Oryza sativa RPS16A – Small ribosomal subunit protein uS9

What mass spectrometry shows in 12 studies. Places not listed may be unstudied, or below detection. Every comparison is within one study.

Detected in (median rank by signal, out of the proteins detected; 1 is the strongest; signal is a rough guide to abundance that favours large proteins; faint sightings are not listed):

* seed	rank 80 of 6000 (1 study)
* shoot	rank 140 of 4300 (1 study)
* seedling	rank 140 of 4200 (1 study)
* shoot (Oryza sativa with Rhizoctonia solani)	rank 160 of 4300 (1 study)
* leaf	rank 370 of 6200 (7 studies, 120 to 2400)
* cultured cells	rank 380 of 1900 (1 study)
* leaf (Oryza sativa with Magnaporthe oryzae)	rank 460 of 2300 (1 study)
* anther	rank 910 of 1700 (1 study)

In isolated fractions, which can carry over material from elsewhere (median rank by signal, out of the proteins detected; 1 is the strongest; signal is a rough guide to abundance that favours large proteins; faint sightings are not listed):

* shoot, extracellular vesicles	rank 21 of 3900 (1 study)
* shoot, extracellular vesicles (Oryza sativa with Rhizoctonia solani)	rank 45 of 3300 (1 study)
* mature grain, starch granules	rank 140 of 1200 (1 study)

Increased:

* 150 mM NaCl (12 h) vs untreated — leaves of two-week-old hydroponically grown rice plants — 1.6x (n=3)

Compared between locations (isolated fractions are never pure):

* seed vs leaf — Oryza sativa — 3.5x higher (n=3)